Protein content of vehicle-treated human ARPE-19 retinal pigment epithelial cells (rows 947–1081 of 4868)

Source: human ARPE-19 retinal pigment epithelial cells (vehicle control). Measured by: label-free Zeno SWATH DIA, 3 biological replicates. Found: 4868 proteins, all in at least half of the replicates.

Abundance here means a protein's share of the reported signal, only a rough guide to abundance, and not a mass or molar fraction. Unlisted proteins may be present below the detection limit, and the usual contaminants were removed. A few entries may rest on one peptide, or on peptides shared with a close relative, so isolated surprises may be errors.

AHNAK2 [Q8IVF2]: 0.015%; GLUD2 [P49448]: 0.015%; PAFAH1B1 [P43034]: 0.015%; SLC7A7 [Q9UM01]: 0.015%; SAE1 [Q9UBE0]: 0.015%; GFUS [Q13630]: 0.015%; ACADVL [P49748]: 0.015%; HADH [Q16836]: 0.015%; MT-ATP6 [P00846]: 0.015%; IKBIP [Q70UQ0]: 0.015%; DLAT [P10515]: 0.015%; BUB3 [O43684]: 0.015%.
OCIAD2 [Q56VL3]: 0.015%; TMEM167A [Q8TBQ9]: 0.015%; STRAP [Q9Y3F4]: 0.015%; BCLAF1 [Q9NYF8]: 0.015%; PAFAH1B3 [Q15102]: 0.015%; SSBP1 [Q04837]: 0.014%; CPNE1 [Q99829]: 0.014%; RAB3A [P20336]: 0.014%; SEC23B [Q15437]: 0.014%; KIF15 [Q9NS87]: 0.014%; RCC1 [P18754]: 0.014%; KIF5B [P33176]: 0.014%.
PCYOX1 [Q9UHG3]: 0.014%; ETF1 [P62495]: 0.014%; PITPNB [P48739]: 0.014%; DNM2 [P50570]: 0.014%; RAB14 [P61106]: 0.014%; UBR4 [Q5T4S7]: 0.014%; ERLIN2 [O94905]: 0.014%; ACAA2 [P42765]: 0.014%; COPG1 [Q9Y678]: 0.014%; BLMH [Q13867]: 0.014%; SPCS3 [P61009]: 0.014%; SEC13 [P55735]: 0.014%.
DAP3 [P51398]: 0.014%; S100A13 [Q99584]: 0.014%; EIF3I [Q13347]: 0.014%; HEXA [P06865]: 0.014%; SSRP1 [Q08945]: 0.014%; EPHA2 [P29317]: 0.014%; ASCC3 [Q8N3C0]: 0.014%; GOT1 [P17174]: 0.014%; EPHX1 [P07099]: 0.014%; BAG2 [O95816]: 0.014%; EPDR1 [Q9UM22]: 0.014%; URI1 [O94763]: 0.014%.
CAPRIN1 [Q14444]: 0.014%; DCTN1 [Q14203]: 0.014%; HPCA [P84074]: 0.014%; DDAH2 [O95865]: 0.014%; AP1M1 [Q9BXS5]: 0.014%; EIF2S2 [P20042]: 0.014%; RNPS1 [Q15287]: 0.014%; PSMA8 [Q8TAA3]: 0.014%; SF3B2 [Q13435]: 0.014%; PSMD14 [O00487]: 0.014%; NUDT5 [Q9UKK9]: 0.014%; TWF2 [Q6IBS0]: 0.014%.
PDHB [P11177]: 0.014%; USO1 [O60763]: 0.014%; DNM3 [Q9UQ16]: 0.014%; MCM5 [P33992]: 0.014%; PSMD4 [P55036]: 0.014%; ALDH18A1 [P54886]: 0.014%; SUCLG1 [P53597]: 0.014%; ABHD14B [Q96IU4]: 0.014%; CISD2 [Q8N5K1]: 0.014%; LAP3 [P28838]: 0.014%; GYG1 [P46976]: 0.014%; NCSTN [Q92542]: 0.014%.
RANGAP1 [P46060]: 0.014%; AIMP1 [Q12904]: 0.014%; DPP7 [Q9UHL4]: 0.014%; PACS1 [Q6VY07]: 0.014%; ARF6 [P62330]: 0.013%; SEC14L2 [O76054]: 0.013%; HSPA4L [O95757]: 0.013%; TPP2 [P29144]: 0.013%; SYNM [O15061]: 0.013%; RHEB [Q15382]: 0.013%; PAPSS2 [O95340]: 0.013%; APEH [P13798]: 0.013%.
PRCP [P42785]: 0.013%; UFC1 [Q9Y3C8]: 0.013%; CBX3 [Q13185]: 0.013%; DNAJA1 [P31689]: 0.013%; NASP [P49321]: 0.013%; GBP1 [P32455]: 0.013%; UQCRC1 [P31930]: 0.013%; CBX5 [P45973]: 0.013%; PSAT1 [Q9Y617]: 0.013%; RTRAF [Q9Y224]: 0.013%; EIF2S3 [P41091]: 0.013%; CD47 [Q08722]: 0.013%.
PRKAR2A [P13861]: 0.013%; HIBADH [P31937]: 0.013%; RBM25 [P49756]: 0.013%; SLC25A1 [P53007]: 0.013%; RCC2 [Q9P258]: 0.013%; ATP2B4 [P23634]: 0.013%; ABCE1 [P61221]: 0.013%; MARS1 [P56192]: 0.013%; ATP6V1B2 [P21281]: 0.013%; SRXN1 [Q9BYN0]: 0.013%; SFXN3 [Q9BWM7]: 0.013%; DDX19B [Q9UMR2]: 0.013%.
NIPSNAP1 [Q9BPW8]: 0.013%; NUCB1 [Q02818]: 0.013%; HARS2 [P49590]: 0.013%; SAFB [Q15424]: 0.013%; CAD [P27708]: 0.013%; SYNJ2BP [P57105]: 0.013%; GAA [P10253]: 0.013%; PAPSS1 [O43252]: 0.013%; ITPA [Q9BY32]: 0.013%; MTCH2 [Q9Y6C9]: 0.013%; IPO7 [O95373]: 0.013%; SEC23A [Q15436]: 0.013%.
RAB3GAP2 [Q9H2M9]: 0.013%; ST13P5 [Q8NFI4]: 0.013%; RAB2B [Q8WUD1]: 0.013%; SNRPA1 [P09661]: 0.013%; COMT [P21964]: 0.013%; CLTB [P09497]: 0.013%; YBX3 [P16989]: 0.013%; KPNA2 [P52292]: 0.013%; MTHFD1L [Q6UB35]: 0.013%; QKI [Q96PU8]: 0.013%; SH3GL1 [Q99961]: 0.013%; SYVN1 [Q86TM6]: 0.013%.
PSMD6 [Q15008]: 0.013%; PYGL [P06737]: 0.013%; PNP [P00491]: 0.012%.